== tRNA uridine 5-carboxymethylaminomethyl modification enzyme C-terminal subdomain domain-containing protein (CHLRE_10g428678v5), Chlamydomonas reinhardtii ==

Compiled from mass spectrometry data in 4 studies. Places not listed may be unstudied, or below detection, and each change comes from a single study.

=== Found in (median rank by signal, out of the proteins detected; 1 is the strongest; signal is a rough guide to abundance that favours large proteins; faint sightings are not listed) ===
- cultured cells; rank 2000 of 7100 (3 studies, 1100 to 3800)

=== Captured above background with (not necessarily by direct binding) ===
- uL5c-HA pull-down vs untagged control, both at 25 °C — anti-HA pull-downs of plastid ribosomes (uL5c-HA) from Chlamydomonas reinhardtii CC-1690 cells vs anti-HA pull-downs from Chlamydomonas reinhardtii CC-1690 cells without HA-tagged protein — quantified only in L5-HA 25C (n=3)
- uL5c-HA pull-down vs untagged control, both after 180 min at 40 °C — anti-HA pull-downs of plastid ribosomes (uL5c-HA) from Chlamydomonas reinhardtii CC-1690 cells vs anti-HA pull-downs from Chlamydomonas reinhardtii CC-1690 cells without HA-tagged protein — quantified only in L5-HA 180 min heat (n=3)